**KCS1, Inositol hexakisphosphate kinase 1 in Saccharomyces cerevisiae**

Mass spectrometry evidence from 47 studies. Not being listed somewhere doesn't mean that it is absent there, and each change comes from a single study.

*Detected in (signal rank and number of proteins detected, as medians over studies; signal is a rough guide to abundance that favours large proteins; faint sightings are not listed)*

- colonies | rank 1500 of 2500 (1 study)
- cultured cells | rank 1900 of 3700 (41 studies, middle half 1500 to 2400)

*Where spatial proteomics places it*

- cytosol | yeast cells

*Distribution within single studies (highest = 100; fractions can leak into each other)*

- fractions of cultured cells: 30 kDa filter retentate 100, 50 kDa filter retentate 39, 100 kDa filter retentate 32

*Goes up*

- whi2 deletion vs wild type, in Saccharomyces cerevisiae P1 strain colonies grown 4 days on GMA medium: 1.9× (n=3)
- psr1 psr2 double deletion vs wild type, in Saccharomyces cerevisiae P1 strain colonies grown 4 days on GMA medium: 1.8× (n=3)

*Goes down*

- 46 °C for 30 min vs 25 °C, in soluble fraction of Saccharomyces cerevisiae cultures: 3.6× (n=3)
- pho81 deletion vs wild type, both under phosphate starvation, in Saccharomyces cerevisiae W303-derived yeast cells: 1.9× (n=3)
- atg13 pho81 double deletion vs wild type, both under phosphate starvation, in Saccharomyces cerevisiae W303-derived yeast cells: 1.8× (n=3)

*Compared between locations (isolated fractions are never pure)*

- Elo3-isolated ER membranes vs whole cell lysate, in Saccharomyces cerevisiae cells expressing Elo3 bait grown in SCD complete medium: 1.4× lower (n=3)

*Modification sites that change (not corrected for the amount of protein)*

- S117 phosphorylation (Q12494): rapamycin for 1 h vs untreated, in npr1 deletion cells, in Saccharomyces cerevisiae cells grown in synthetic dextrose complete medium: 4.9× lower (n=3)
- S117 phosphorylation (Q12494): starvation vs exponential growth, in Saccharomyces cerevisiae BY4741 cells: 1.7× lower (n=2)
- S150 phosphorylation (Q12494): starvation vs exponential growth, in Saccharomyces cerevisiae BY4741 cells: 13× higher (n=2)
- S267 phosphorylation (Q12494): nitrogen starvation vs exponential growth, wild type, in Saccharomyces cerevisiae wild-type cells grown in synthetic dextrose complete medium: 2.4× lower (n=6)
- S27 phosphorylation (Q12494): nitrogen starvation vs exponential growth, wild type, in Saccharomyces cerevisiae wild-type cells grown in synthetic dextrose complete medium: 1.5× lower (n=6)
- S396 phosphorylation (Q12494): starvation vs exponential growth, in Saccharomyces cerevisiae BY4741 cells: 3.7× lower (n=2)
- S4 phosphorylation (Q12494): nitrogen starvation vs exponential growth, wild type, in Saccharomyces cerevisiae wild-type cells grown in synthetic dextrose complete medium: 1.5× lower (n=6)
- S471 phosphorylation (Q12494): rapamycin for 1 h vs untreated, in npr1 deletion cells, in Saccharomyces cerevisiae cells grown in synthetic dextrose complete medium: 1.6× lower (n=3)
- S502 phosphorylation (Q12494): nitrogen starvation vs exponential growth, wild type, in Saccharomyces cerevisiae wild-type cells grown in synthetic dextrose complete medium: 1.8× higher (n=6)
- S505 phosphorylation (Q12494): starvation vs exponential growth, in Saccharomyces cerevisiae BY4741 cells: 3.2× lower (n=2)
- S537 phosphorylation (Q12494): 8 days of starvation vs exponential growth, both untreated, in Saccharomyces cerevisiae cells grown in SD medium: 1.8× higher (n=3)
- S55 phosphorylation (Q12494): nitrogen starvation vs exponential growth, wild type, in Saccharomyces cerevisiae wild-type cells grown in synthetic dextrose complete medium: 2.1× higher (n=6)
- S55 phosphorylation (Q12494): starvation vs exponential growth, in Saccharomyces cerevisiae BY4741 cells: quantified only in Exponential (n=2)
- S566 phosphorylation (Q12494): rapamycin for 1 h vs untreated, in npr1 deletion cells, in Saccharomyces cerevisiae cells grown in synthetic dextrose complete medium: 1.7× lower (n=3)
- S580 phosphorylation (Q12494): rapamycin for 1 h vs untreated, in npr1 deletion cells, in Saccharomyces cerevisiae cells grown in synthetic dextrose complete medium: 1.5× higher (n=3)
- S580 phosphorylation (Q12494): nitrogen starvation vs exponential growth, wild type, in Saccharomyces cerevisiae wild-type cells grown in synthetic dextrose complete medium: 1.5× higher (n=6)
- S581 phosphorylation (Q12494): rim15 deletion vs wild type, both treated with rapamycin for 1 h, in Saccharomyces cerevisiae cells grown in synthetic dextrose complete medium: 2.5× lower (n=3)
- S581 phosphorylation (Q12494): rapamycin for 1 h vs untreated, in npr1 deletion cells, in Saccharomyces cerevisiae cells grown in synthetic dextrose complete medium: 3.5× lower (n=3)
- S581 phosphorylation (Q12494): 8 days of starvation vs exponential growth, both untreated, in Saccharomyces cerevisiae cells grown in SD medium: 9.3× lower (n=3)
- S581 phosphorylation (Q12494): nitrogen starvation vs exponential growth, wild type, in Saccharomyces cerevisiae wild-type cells grown in synthetic dextrose complete medium: 2.2× lower (n=6)
- S581 phosphorylation (Q12494): starvation vs exponential growth, in Saccharomyces cerevisiae BY4741 cells: 4× lower (n=2)
- S607 phosphorylation (Q12494): nitrogen starvation vs exponential growth, wild type, in Saccharomyces cerevisiae wild-type cells grown in synthetic dextrose complete medium: 2.9× lower (n=6)
- S608 phosphorylation (Q12494): nitrogen starvation vs exponential growth, wild type, in Saccharomyces cerevisiae wild-type cells grown in synthetic dextrose complete medium: 2.5× lower (n=6)
- S612 phosphorylation (Q12494): rapamycin for 1 h vs untreated, in npr1 deletion cells, in Saccharomyces cerevisiae cells grown in synthetic dextrose complete medium: 2× lower (n=3)
- S612 phosphorylation (Q12494): nitrogen starvation vs exponential growth, wild type, in Saccharomyces cerevisiae wild-type cells grown in synthetic dextrose complete medium: 2.5× lower (n=6)
- S638 phosphorylation (Q12494): nitrogen starvation vs exponential growth, wild type, in Saccharomyces cerevisiae wild-type cells grown in synthetic dextrose complete medium: 2.8× lower (n=6)
- S644 phosphorylation (Q12494): 8 days of starvation vs exponential growth, both untreated, in Saccharomyces cerevisiae cells grown in SD medium: quantified only in day 8 untreated (n=3)
- S646 phosphorylation (Q12494): 8 days of starvation vs exponential growth, both untreated, in Saccharomyces cerevisiae cells grown in SD medium: 2× higher (n=3)
- S646 phosphorylation (Q12494): heat shock vs exponential growth, both untreated, in Saccharomyces cerevisiae cells grown in SD medium: 3× lower (n=3)
- S646 phosphorylation (Q12494): nitrogen starvation vs exponential growth, wild type, in Saccharomyces cerevisiae wild-type cells grown in synthetic dextrose complete medium: 3.5× lower (n=6)
- S670 phosphorylation (Q12494): starvation vs exponential growth, in Saccharomyces cerevisiae BY4741 cells: 9.3× lower (n=2)
- S97 phosphorylation (Q12494): rapamycin for 1 h vs untreated, in npr1 deletion cells, in Saccharomyces cerevisiae cells grown in synthetic dextrose complete medium: 13× lower (n=3)
- S97 phosphorylation (Q12494): nitrogen starvation vs exponential growth, wild type, in Saccharomyces cerevisiae wild-type cells grown in synthetic dextrose complete medium: 12× lower (n=6)